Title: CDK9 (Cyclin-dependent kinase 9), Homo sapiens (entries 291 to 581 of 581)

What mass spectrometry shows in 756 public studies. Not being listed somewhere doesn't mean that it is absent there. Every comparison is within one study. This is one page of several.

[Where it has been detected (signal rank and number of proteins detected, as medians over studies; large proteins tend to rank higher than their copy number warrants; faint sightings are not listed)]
- cultured adipocytes	#3000 of 6000 (1 study)
- skeletal muscle fibers	#2200 of 3200 (1 study)
- Caki-1 cells	#2300 of 3400 (1 study)
- SK-N-BE(2)-C cells	#2700 of 4700 (1 study)
- embryoid bodies	#3400 of 7200 (1 study)
- HCC1937 cells	#2500 of 4100 (1 study)
- AML cells	#3100 of 5800 (4 studies, 2700 to 4000)
- RS4;11 cells	#3100 of 5800 (1 study)
- UT-7 cells	#3100 of 5900 (1 study)
- dermal lymphatic endothelial cells	#2700 of 4600 (1 study)
- gastric cancer cell lines	#3500 of 7500 (1 study)
- lentoid bodies	#3700 of 8700 (1 study)
- MOLT-16 cells	#2300 of 3400 (1 study)
- peripheral blood leukocytes	#2600 of 4100 (1 study)
- SK-N-BE(2) cells (Homo sapiens with Human alphaherpesvirus 3)	#3000 of 5600 (1 study)
- D283 Med cells	#3900 of 9600 (1 study)
- cortical organoids	#2800 of 4800 (1 study)
- SET-2 cells	#3100 of 5900 (1 study)
- HCCLM3 cells	#3100 of 5800 (1 study)
- COR-L24 cells	#3700 of 8500 (1 study)
- RH36 cells	#2600 of 4300 (1 study)
- pancreatic stellate cells	#2600 of 4200 (1 study)
- HFF-1 cells (Homo sapiens with Human betaherpesvirus 5)	#2900 of 5100 (1 study)
- cultured breast cell line	#3400 of 6900 (1 study)
- prostate cancer organoids	#3400 of 7100 (1 study)
- cancer-associated fibroblasts	#3300 of 6700 (2 studies, 2800 to 3800)
- U1 cells (Homo sapiens with Human immunodeficiency virus 1)	#3300 of 6400 (1 study)
- Caco-2 cells (Homo sapiens with Severe acute respiratory syndrome coronavirus 2)	#3100 of 5900 (2 studies, 2600 to 3700)
- 143B cells	#2700 of 4500 (1 study)
- osteosarcoma cells	#3400 of 7100 (1 study)
- organotypic epidermis	#3300 of 6700 (1 study)
- A549-ACE2 cells (Homo sapiens with Severe acute respiratory syndrome-related coronavirus)	#2800 of 4800 (1 study)
- THP-1 macrophages	#3000 of 5500 (4 studies, 1900 to 3300)
- OCI-AML3 cells	#2700 of 4300 (3 studies, 2500 to 3600)
- SD-1 cells	#3100 of 5700 (1 study)
- neutrophils	#2600 of 4000 (2 studies, 2100 to 3200)
- HEK293T cells (Homo sapiens with Severe acute respiratory syndrome coronavirus 2)	#3000 of 5200 (1 study)
- craniopharyngioma	#2500 of 3600 (1 study)
- naive pluripotent stem cells	#2700 of 4300 (1 study)
- HPNE cells	#2900 of 4900 (1 study)
- PANC-1 cells	#3700 of 7800 (3 studies, 2300 to 3900)
- HUVEC-CS cells	#3200 of 5900 (1 study)
- SW1463 cells	#3900 of 8600 (1 study)
- intestinal organoid monolayers (Homo sapiens with microbial community)	#3300 of 6300 (1 study)
- rectal cancer	#2600 of 4000 (1 study)
- iPSC-derived midbrain progenitor cells	#3400 of 6700 (1 study)
- pheochromocytoma cells	#2500 of 3600 (1 study)
- lung	#3200 of 5800 (5 studies, 1400 to 3800)
- cholangiocytes	#3600 of 7500 (1 study)
- WM239A cells	#3500 of 7200 (1 study)
- umbilical vein endothelial cells	#3200 of 5900 (3 studies, 2900 to 3300)
- HaCaT cells	#3800 of 8400 (3 studies, 2100 to 4100)
- MOLT-4 cells	#3300 of 6100 (1 study)
- OCI-AML5 cells	#3200 of 5900 (1 study)
- skin fibroblasts	#3600 of 7300 (2 studies, 2900 to 4300)
- Caco-2 cells	#2800 of 4500 (3 studies, 2600 to 3700)
- low-grade serous ovarian carcinoma cell lines	#3100 of 5500 (1 study)
- skin organoid epidermis	#3600 of 7100 (1 study)
- PNT1A cells	#3100 of 5300 (1 study)
- AML blasts	#3000 of 5000 (1 study)
- ovarian tumor	#3600 of 7300 (3 studies, 3500 to 3700)
- MUTZ-3 cells	#2700 of 4200 (1 study)
- LM3 cells	#3100 of 5300 (1 study)
- skin	#3000 of 5000 (2 studies, 2600 to 3400)
- peripheral blood AML blasts	#3200 of 5500 (1 study)
- mesenchymal stem cells	#3500 of 6900 (2 studies, 3300 to 3800)
- MM.1S cells	#3300 of 5900 (7 studies, 2100 to 3500)
- MNT-1 cells	#3200 of 5800 (2 studies, 2400 to 4000)
- liver sinusoidal endothelial cells	#3500 of 6800 (1 study)
- vertebra bone marrow	#3200 of 5400 (1 study)
- colorectal adenoma	#3100 of 5200 (2 studies, 2700 to 3500)
- acute myeloid leukemia cells	#2800 of 4300 (1 study)
- Huh7 cells (Homo sapiens with Severe acute respiratory syndrome coronavirus 2)	#3800 of 7600 (1 study)
- N/TERT keratinocytes	#3000 of 4700 (1 study)
- U-937 cells	#3300 of 5800 (5 studies, 2400 to 4100)
- 293T cells	#3800 of 7600 (1 study)
- frontal cortex	#3200 of 5300 (2 studies, 1800 to 4500)
- EOL-1 cells	#3300 of 5900 (1 study)
- MelJuSo cells	#3100 of 5000 (2 studies, 2100 to 4100)
- MDA-MB-231-LM2 cells	#3300 of 5600 (1 study)
- Calu-3 cells (Homo sapiens with Severe acute respiratory syndrome coronavirus 2)	#3800 of 7400 (3 studies, 3200 to 4600)
- HFFF2 cells (Homo sapiens with Human betaherpesvirus 5)	#3600 of 6800 (1 study)
- SEM cells	#4000 of 8100 (1 study)
- HPAC cells	#3400 of 6100 (1 study)
- CD34+ hematopoietic stem/progenitor cells	#3700 of 7000 (1 study)
- jejunal enteroids	#3600 of 6700 (1 study)
- NCI-H1975 cells	#3900 of 7900 (1 study)
- iPSC-derived cardioids	#3000 of 4600 (1 study)
- HSMM-C3 cells	#2800 of 4100 (1 study)
- mesangial cells	#3700 of 6800 (1 study)
- KG-1a cells	#3400 of 6000 (1 study)
- 293T cells (Homo sapiens with Severe acute respiratory syndrome coronavirus 2)	#3900 of 7600 (1 study)
- synovial membrane	#3700 of 7000 (1 study)
- keratinocytes	#2900 of 4200 (1 study)
- SUM159PT cells	#3300 of 5600 (5 studies, 1200 to 3900)
- KG-1 cells	#3500 of 6000 (1 study)
- NCI-H292 cells	#3400 of 6000 (1 study)
- OVCAR-8 cells	#3600 of 6300 (2 studies, 3100 to 4000)
- A549-hACE2 cells (Homo sapiens with Severe acute respiratory syndrome coronavirus 2)	#3700 of 6700 (1 study)
- lung tumor	#3700 of 6800 (2 studies, 3300 to 4000)
- HK-2 cells	#3000 of 4600 (2 studies, 2900 to 3200)
- A549-hACE2 cells	#3700 of 6700 (1 study)
- BT-549 cells	#3800 of 7000 (3 studies, 3200 to 3900)
- H4 cells	#3200 of 5100 (1 study)
- MDA-MB-468 cells	#3700 of 6700 (3 studies, 3500 to 4400)
- SK-BR-3 cells	#3400 of 5600 (1 study)
- GP2d cells	#3600 of 6200 (1 study)
- PLB-985 cells	#3500 of 5900 (1 study)
- brain	#3100 of 4700 (3 studies, 2100 to 4100)
- SK-N-SH cells (Homo sapiens with Severe acute respiratory syndrome coronavirus 2)	#3100 of 4600 (1 study)
- BT-20 cells	#3600 of 6000 (2 studies, 2400 to 4700)
- bone marrow mesenchymal stem cells	#3900 of 7100 (1 study)
- vertebra	#3500 of 5700 (1 study)
- BJ-5ta cells	#3700 of 6400 (1 study)
- foreskin fibroblasts	#3900 of 7200 (1 study)
- THP-1 cells (Homo sapiens with Semliki Forest virus)	#3300 of 4900 (1 study)
- ARPE-19 cells	#3800 of 6600 (2 studies, 2800 to 4700)
- GSC456 glioblastoma stem cells	#3900 of 7000 (1 study)
- pericytes	#3800 of 6500 (1 study)
- hepatic stellate cells	#3800 of 6400 (1 study)
- Panc 10.05 cells	#3500 of 5500 (1 study)
- monocyte-derived macrophages	#3600 of 5800 (1 study)
- HBEC3-KT cells	#3200 of 4600 (1 study)
- astrocytes	#3300 of 4800 (2 studies, 2700 to 3900)
- Ewing sarcoma xenograft tumors (Homo sapiens with Mus musculus)	#3600 of 5600 (1 study)
- memory T cells	#3600 of 5500 (1 study)
- glioblastoma cells	#4100 of 7200 (3 studies, 3800 to 5600)
- SKM-1 cells	#3700 of 6000 (1 study)
- Mono-Mac-6 cells	#3800 of 6000 (1 study)
- patient-derived tumoroids	#4000 of 6600 (1 study)
- MM6 cells	#3700 of 5900 (1 study)
- synovial fibroblasts	#3800 of 6000 (1 study)
- TIG-3 cells	#4000 of 6700 (1 study)
- astrocytes (Homo sapiens with Human immunodeficiency virus 1 with Severe acute respiratory syndrome coronavirus 2)	#3700 of 5600 (1 study)
- ME-1 cells	#3700 of 5800 (1 study)
- GAMG cells	#4100 of 7000 (2 studies, 3900 to 4300)
- testis	#3700 of 5700 (1 study)
- peripheral blood mononuclear cells	#3900 of 6300 (3 studies, 3900 to 4000)
- skull	#3600 of 5100 (1 study)
- DKFZ-BT66 cells	#3800 of 5700 (1 study)
- RCC4 cells	#4000 of 6300 (1 study)
- mammary xenograft tumor (Homo sapiens with Mus musculus)	#4500 of 8300 (1 study)
- PL-21 cells	#3800 of 5700 (1 study)
- pericytes (Homo sapiens with Human immunodeficiency virus 1 with Severe acute respiratory syndrome coronavirus 2)	#4100 of 6500 (1 study)
- OE33 cells	#3700 of 5500 (1 study)
- astrocytes (Homo sapiens with Severe acute respiratory syndrome coronavirus 2)	#3800 of 5600 (1 study)
- microglia	#4300 of 7200 (1 study)
- LX-2 cells	#4400 of 7300 (2 studies, 3900 to 4900)
- tumor	#4100 of 6200 (1 study)
- pericytes (Homo sapiens with Severe acute respiratory syndrome coronavirus 2)	#4200 of 6500 (1 study)
- articular chondrocytes	#4400 of 7200 (1 study)
- colorectal tumor	#4700 of 8000 (2 studies, 3300 to 6000)
- differentiated neural progenitor cells	#4000 of 5900 (1 study)
- pancreatic tumor	#4700 of 8200 (2 studies, 4700 to 4800)
- kidney tubulointerstitium	#4300 of 6800 (1 study)
- HaCaT cells (Homo sapiens with Human alphaherpesvirus 1)	#4000 of 5800 (1 study)
- urothelial cells (Homo sapiens with BK polyomavirus)	#4600 of 7500 (1 study)
- head and neck squamous cell carcinoma tumor	#5000 of 9200 (1 study)
- transplanted colon organoids	#4300 of 6700 (1 study)
- urothelial cells	#4600 of 7500 (1 study)
- SW1990 cells	#4400 of 7000 (1 study)
- valve interstitial cells	#4600 of 7600 (1 study)
- osteoblasts	#4600 of 7100 (1 study)
- liver metastasis	#4600 of 7000 (1 study)
- iPSC-derived retinal pigment epithelium	#4800 of 7600 (1 study)
- renal proximal tubular epithelial cells (Homo sapiens with BK polyomavirus)	#4800 of 7500 (1 study)
- renal proximal tubular epithelial cells	#4900 of 7500 (1 study)
- placenta barrier model	#4900 of 7200 (1 study)
- retinal pigment epithelium	#4900 of 7100 (1 study)
- kidney tubular epithelial cells	#5500 of 9200 (1 study)

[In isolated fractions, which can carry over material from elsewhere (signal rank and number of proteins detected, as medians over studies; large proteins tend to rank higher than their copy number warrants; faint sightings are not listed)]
- nasal epithelial cells, mucus	#740 of 4000 (1 study)
- bronchial epithelial cells, mucus	#820 of 4000 (1 study)
- BEAS-2B cells, nucleus	#870 of 3600 (1 study)
- U2OS cells, nucleus	#820 of 3100 (1 study)
- foreskin fibroblasts, nucleus	#1000 of 4500 (1 study)
- AMO-1 cells, cell surface	#880 of 3300 (1 study)
- NCCIT cells, membranes	#960 of 3400 (1 study)
- H1299 cells, nuclear inclusions	#960 of 3300 (1 study)
- HEK293 cells, chromatin	#1200 of 4500 (1 study)
- IMR-90 cells, insoluble fraction	#1500 of 7300 (1 study)
- HEK293F cells, nucleus	#1400 of 5100 (1 study)
- HEK293T cells, microsomes	#1900 of 6400 (1 study)

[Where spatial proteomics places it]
- nucleus	U2OS cells, NCI-H1568 cells, NCI-H1975 cells, NCI-H2009 cells, NCI-H727 cells, HEK293 cells, SGBS preadipocytes
- nucleosol	HCC827 cells, MCF7 cells, NCI-H322 cells

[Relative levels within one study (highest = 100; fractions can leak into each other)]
- RKO cells 100, induced pluripotent stem cells 53, HT-29 cells 51
- embryonic stem cells 100, embryoid bodies 86, foreskin fibroblasts 55
- embryonic stem cells 100, embryoid bodies 81, foreskin fibroblasts 57
- KOPN-8 cells cell surface 100, BEL-1 cells cell surface 46, TOM-1 cells cell surface 39, SUP-B15 cells cell surface 34, down to RS4;11 cells cell surface 17
- ML-2 cells 100, HL-60 cells 89, OCI-AML2 cells 86, SIG-M5 cells 83, down to PL-21 cells 43
- A375 cells 100, G-361 cells 77, SH-4 cells 68, RPMI-7951 cells 60, down to SK-MEL-1 cells 34
- HCT116 cells 100, U2OS cells 70, HEK293T cells 65, RPE1 cells 51
- SK-MEL-147 cells 100, Jurkat cells 87, SK-MEL-2 cells 82, K562 cells 80, down to NCI-H1975 cells 39
- GIN31 cells 100, GIN8 cells 59, GIN28 cells 50, astrocytes 40
- NIH:OVCAR-3 cells 100, A2780 cells 76, JHOC-5 cells 65, ES-2 cells 64, down to KURAMOCHI cells 37
- fractions of HEK293T cells: whole 100, microsomes 70, REEP5-positive ER membrane vesicles 33
- fractions of HEK293T cells: whole 100, microsomes 78, SEC61b-positive ER membrane vesicles 28
- fractions of MDA-MB-231 cells: small extracellular vesicles 100, blebbisomes 32, large extracellular vesicles 19, motile vesicles 19

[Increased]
- human A549 cells | NS1 G184R vs NS1 G184 virus (F103/M106 background) | 1.7× (n=6)
- human A549 cells | NS1 G184R vs NS1 G184 virus (dsRNA-binding mutant, F103/M106 background) | 1.7× (n=6)
- adrenal gland tissue from children | adrenocortical tumour vs normal adrenal tissue | 1.7× (n=32)
- primary B cells isolated from human peripheral blood and cultured | EBV infection (2 days) vs uninfected | 1.6× (n=3)
- primary B cells isolated from human peripheral blood and cultured | EBV infection (4 days) vs uninfected | 1.6× (n=3)
- primary B cells isolated from human peripheral blood and cultured | EBV infection (7 days) vs uninfected | 1.5× (n=3)
- adipocytes differentiated in culture from stromal vascular fraction cells of human subcutaneous adipose tissue | rosiglitazone vs solvent control | 1.5× (n=7)
- crude chromatin fraction of human HEK293 cells | heat shock followed by recovery vs control | 1.5× (n=3)
- human HFF-1 foreskin fibroblasts | HCMV infection (48 h) vs mock, in wild-type cells | 1.7× (n=4)
- human HFF-1 foreskin fibroblasts | HCMV infection (72 h) vs mock, in wild-type cells | 1.6× (n=4)
- human HFF-1 foreskin fibroblasts | HCMV infection (72 h) vs mock, in ZAP knockout cells | 1.7× (n=4)
- human HFFF-TERT fibroblasts | MG132 (from 2 h after infection) vs no MG132, in vaccinia virus infection at 12 h | 1.4× (n=3)
- human induced pluripotent stem cells 201B7 vs human dermal fibroblasts HDF1388 in culture | iPSC 201B7 vs parental dermal fibroblasts | 3× (n=3)
- liver tissue from patients with hepatocellular carcinoma | hepatocellular carcinoma tumor vs adjacent non-tumor tissue | 1.9× (n=124)
- early-stage non-small cell lung cancer tumours | large cell neuroendocrine carcinoma vs adenocarcinoma | 1.4× (n=10)
- human PaTu-8988T pancreatic cancer cells | 5 uM brequinar (24 h) vs DMSO | 1.7× (n=3)
- human SH-SY5Y neuroblastoma cells | retinoic acid then retinoic acid plus TPA in 10% FBS for 6 days vs undifferentiated | 2.1× (n=3)

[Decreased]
- human A549 cells | PR8 virus with NS1 F103/M106 infection vs mock | 1.6× (n=6)
- human ASC/TERT1 adipose-derived mesenchymal stem cells carrying a control shRNA vector | osteogenic induction for 14 days vs growth medium (day 0), control shRNA cells | 1.5× (n=3)
- human BT-549 breast cancer cells vs human MCF-10A breast epithelial cells | BT-549 triple-negative breast cancer cells vs non-tumorigenic MCF-10A cells | 1.7× (n=9)
- 10-week cortical organoids differentiated from human induced pluripotent stem cells vs human induced pluripotent stem cells (UCLiOO017-A-1 line) | cortical organoids (IDMA medium) vs undifferentiated iPSCs | 2.3× (n=3)
- human HEK293 cells grown on galactose medium | HA-tagged Orf9b expression vs mock, in TOM70 knockdown cells | quantified only in KD mock (n=4)
- human HepG2 cells | simvastatin (25 µM, 48 h) vs vehicle control | quantified only in control (n=3, technical repeats)
- human HMC3 microglial cells | narciclasine (24 h) vs DMSO | 1.8× (n=3)
- human HMC3 microglial cells | Torin2 (24 h) vs DMSO | 1.6× (n=3)
- human HT-29 colorectal adenocarcinoma cells | 25 µM mitragynine (24 h) vs DMSO vehicle | quantified only in vehicle control (n=5)
- human imBMEP-A immortalized bone marrow erythroid progenitor cells | day 7 vs day 0 of differentiation | 1.6× (n=8)
- proliferative early-passage human IMR90 lung fibroblasts | DMAG-17 (3 days) vs untreated | 1.9× (n=3)
- human hiPSC-derived Ngn2-induced neurons vs human hiPSCs | Ngn2-induced neurons (18 days) vs hiPSCs | 1.9× (n=2)
- H9 human embryonic stem cells differentiating into induced neurons by NGN2 induction | day 8 vs day 0 of neuronal differentiation | 1.3× (n=2)
- H9 human embryonic stem cells differentiating into induced neurons by NGN2 induction | day 10 vs day 0 of neuronal differentiation | 1.4× (n=2)
- H9 human embryonic stem cells differentiating into induced neurons by NGN2 induction | day 12 vs day 0 of neuronal differentiation | 1.5× (n=2)
- day-12 induced neurons derived from human H9 embryonic stem cells | ATG12 knockout vs wild type | 1.4× (n=3)
- human iPSC-derived NGN2-induced glial-free excitatory neurons (igNeurons) differentiated from iPSCs | 9 days of differentiation vs undifferentiated iPSCs | 1.5× (n=3)
- human iPSC-derived NGN2-induced glial-free excitatory neurons (igNeurons) differentiated from iPSCs | day 40 neurons vs undifferentiated iPSCs | 3.7× (n=3)
- human KOLF2.1J iPSCs differentiated into neurons in culture | day 10 of neuronal differentiation vs undifferentiated iPSCs | 1.9× (n=5)
- human KOLF2.1J iPSCs differentiated into neurons in culture | day 14 of neuronal differentiation vs undifferentiated iPSCs | 2.5× (n=5)
- human KOLF2.1J iPSCs differentiated into neurons in culture | day 21 of neuronal differentiation vs undifferentiated iPSCs | 2.3× (n=5)
- human KOLF2.1J iPSCs differentiated into neurons in culture | day 28 of neuronal differentiation vs undifferentiated iPSCs | 4.3× (n=5)
- human Ff-I01 iPSCs differentiated into hepatocyte-like cells in 2D culture | day 17 of differentiation vs day 0 iPSCs | 1.7× (n=2)
- human jejunal enteroids derived from adult stem cells | apical-out suspension culture vs Matrigel culture, both in differentiation medium for 6 days | 2.4× (n=4)
- lysosomes isolated by Lyso-IP from human K562 CRISPRi cells (total lysosomal extract) | ATP6V1E1 knockdown vs non-targeting control | 1.5× (n=3)
- human MDA-MB-231 breast cancer cells vs human MCF-10A breast epithelial cells | MDA-MB-231 triple-negative breast cancer cells vs non-tumorigenic MCF-10A cells | 1.5× (n=9)
- human MDA-MB-231 triple-negative breast cancer cells | radioresistant vs parental (radiosensitive) | 1.6× (n=3)
- human MM.1S multiple myeloma cells | E14 (1 µM, 18 h) vs DMSO | 1.5× (n=4)
- human ReNcell neural stem cells differentiated into neurons | day 8 vs day 0 of neuronal induction, 2D culture | 1.6× (n=2)
- human ReNcell neural stem cells differentiated into neurons | day 18 vs day 0 of neuronal induction, 2D culture | 1.7× (n=2)
- human ReNcell neural stem cells differentiated into neurons | day 18 vs day 0 of neuronal induction, 3D culture | 1.4× (n=2)
- 3D aggregates of human embryonic stem cell-derived cardiomyocytes (H9 line), 60 days old | sham-irradiated cultures at 7 days vs 1 day | 1.7× (n=5)
- formalin-fixed paraffin-embedded testis biopsies from men with azoospermia | Sertoli cell only syndrome vs obstructive azoospermia with normal spermatogenesis | 3× (n=9)
- human WI-38 fibroblast cells | aging vs control | 1.8×

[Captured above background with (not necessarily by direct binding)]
- anti-His pull-downs from human A549 lung carcinoma cells transfected with GFP-His-tagged constructs | NCAP-GFP-His pull-down vs GFP-His alone, both untreated | 2.8× (n=3)
- streptavidin pull-downs of biotinylated proteins from human AD-293 cells transiently expressing BirA* fusions, grown with biotin | BirA*-TLK2 pull-down vs BirA* alone | 2.3× (n=9)
- BioID streptavidin pull-downs of BirA*-GR from human Flp-In T-REx 293 cells vs streptavidin pull-downs of BirA* control from human Flp-In T-REx 293 cells | BirA*-GR pull-down vs BirA* alone, both with dexamethasone | 7.2× (n=2)
- streptavidin pull-downs from human HCT116 cells | RPN1-biotin pull-down vs untagged wild-type control, not cross-linked | 2.1× (n=2)
- streptavidin pull-downs of biotinylated proteins from human HEK293 Flp-In T-REx cells expressing FLAG-TurboID constructs | full-length RNPS1-TurboID vs NLS-TurboID control | 2.4× (n=4)
- streptavidin pull-downs from human HEK293 cells | BirA*Flag-tLT330 pull-down vs BirA*Flag alone | 3.4× (n=3)
- streptavidin pull-downs from human HEK293 cells | tLT330-BirA*Flag pull-down vs BirA*Flag alone | 4.8× (n=3)
- streptavidin pull-downs of biotinylated proteins from human HEK293T cells | N-terminal BirA-PAX3-FOXO1 proximity labelling vs BirA alone | 2.9× (n=4)
- streptavidin pull-downs of biotinylated proteins from live human HEK293T cells expressing APEX2 constructs | APEX2-lamin A fusion vs free APEX2 | 2.7× (n=4)
- centrosome-bait immunoprecipitates from iPSC-derived human neural stem cells (day 15) | CEP63 pull-down vs no-antibody control, DMSO-treated | quantified only in CEP63 DMSO (n=4)
- probe-labelled proteins enriched by NeutrAvidin pull-down from human Jurkat cells | probe XO44 (2 µM, 1 h) vs DMSO | 2.1× (n=3)
- probe-labelled proteins enriched by NeutrAvidin pull-down from human Jurkat cells | probe 5a (2 µM, 1 h) vs DMSO | 3.4× (n=3)
- anti-GFP pull-downs from human K562 cells | GFP-USP7 pull-down vs GFP alone | quantified only in GFP-USP7 (n=3)
- streptavidin pull-downs of biotinylated proteins from human MCF7 cells | myc-BioID2-MAF long isoform pull-down vs myc-BioID2 alone | 6.2× (n=2)
- streptavidin pull-downs from human MV4-11 cells | XO44 probe vs DMSO without probe | quantified only in MV4-11 XO44 (n=2)
- XO44 probe pull-downs from human MV4-11 cells | XO44 probe vs no probe | quantified only in Probe only (n=2)
- XO44 probe pull-downs from human MV4-11 cells | 1 µM XO44 probe vs no probe (DMSO only) | 40× (n=2)
- streptavidin pull-downs from human RPE1 cells | XO44 probe vs DMSO without probe | quantified only in RPE1 XO44 (n=2)
- BioID proximity-labelled proteins from human T-REx HEK293 cells | NS5 BioID vs negative control | 3.8× (n=4)
- anti-telomere-factor ChIP pull-downs of crosslinked chromatin from human U2OS cells | TRF2 ChIP vs IgG ChIP | quantified only in TRF2 ChIP (n=4)
- anti-TRF2 ChIP from crosslinked human U2OS cells vs anti-IgG ChIP from crosslinked human U2OS cells | TRF2 ChIP vs IgG ChIP | quantified only in TRF2 ChIP (n=4)
- immunoprecipitates from human U2OS cells | MCL1 pull-down vs control IgG, in control siRNA cells | 2.9× (n=3)

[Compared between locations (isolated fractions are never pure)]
- Homo sapiens CD4+ T cells | nucleus vs cytosol, resting cells | 2.6× higher (n=3)
- Homo sapiens | fibroblasts vs iPSCs | 1.3× lower (n=3)
- Homo sapiens | foreskin fibroblasts vs H9 embryonic stem cells | 1.8× lower (n=3)
- Homo sapiens | foreskin fibroblasts vs HS980 embryonic stem cells | 1.8× lower (n=3)
- Homo sapiens foreskin fibroblasts | nuclear vs cytoplasmic fraction, mock-infected | 12× higher (n=3)
- Homo sapiens HEK293F cells | nuclear fraction vs cytoplasmic fraction | 4.8× higher (n=4)
- human HEK293T cells expressing cleavable epitope-tagged REEP5 | microsomes vs cell lysate | 1.5× lower (n=3)
- human HEK293T cells expressing cleavable epitope-tagged SEC61b | microsomes vs cell lysate | 1.3× lower (n=3)
- Homo sapiens | KURAMOCHI vs NIHOVCAR3 cells | 2.7× lower (n=6)
- sorted cells of the IDH1-mutant astrocytoma-derived line LGG275 after growth factor withdrawal | CD44-negative GLAST-negative oligodendrocyte-like cells vs CD44-positive GLAST-positive astrocyte-like cells | 1.5× higher (n=3)
- extracellular vesicles from human MDA-MB-231 breast cancer cells | MoVes vs small EVs | 5.2× lower (n=3)
- Homo sapiens | RKO cells vs iPSCs | 1.8× higher (n=3)

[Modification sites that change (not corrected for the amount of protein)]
- K18 acetylation (P50750): human HAP1 cells | HDAC3 knockout with catalytically inactive HDAC3 vs wild type | 1.4× higher (n=3)
- S347 phosphorylation (P50750): human 59M ovarian cancer cells | CT45 siRNA vs control siRNA, carboplatin | quantified only in siCtrl carboplatin (n=4)
- S347 phosphorylation (P50750): human HCT116 cells | Salmonella infection (30 min) vs uninfected | 1.6× higher (n=3)
- S347 phosphorylation (P50750): human retinal pigment epithelial cells | USP7 inhibitor (2 h) vs untreated | 1.7× higher (n=3)
- S347 phosphorylation (P50750): human retinal pigment epithelial cells | USP7 inhibitor (4 h) vs untreated | 1.8× higher (n=2)
- S347 phosphorylation (P50750): human retinal pigment epithelial cells | okadaic acid vs untreated | 4× higher (n=3)
- S347 phosphorylation (P50750): human pluripotent stem cells differentiating into cerebral organoids | 8 days vs 0 min of differentiation | 1.4× higher (n=4)
- T186 phosphorylation (P50750): human RPE-1 retinal pigment epithelial cells | DYRK1A(WT)-SFB overexpression vs parental | 1.4× higher (n=4)
- T186 phosphorylation (P50750): human RPE-1 retinal pigment epithelial cells | kinase-dead DYRK1A(K188R)-SFB vs wild-type DYRK1A-SFB overexpression | 1.9× lower (n=4)